## CuAOalpha3 (Amine oxidase [copper-containing] alpha 3, peroxisomal), Arabidopsis thaliana

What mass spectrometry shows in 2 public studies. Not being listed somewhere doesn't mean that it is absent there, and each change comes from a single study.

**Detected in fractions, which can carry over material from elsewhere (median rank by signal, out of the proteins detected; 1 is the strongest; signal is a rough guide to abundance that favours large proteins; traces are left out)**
- rosette, apoplast  no. 110 of 780 (1 study)
- leaf apoplast, apoplastic fluid  no. 230 of 1800 (1 study)
- leaf apoplast, apoplastic fluid (Arabidopsis thaliana with Albugo laibachii)  no. 370 of 2000 (1 study)
- leaf apoplast, apoplastic fluid (Arabidopsis thaliana with Albugo candida)  no. 410 of 2000 (1 study)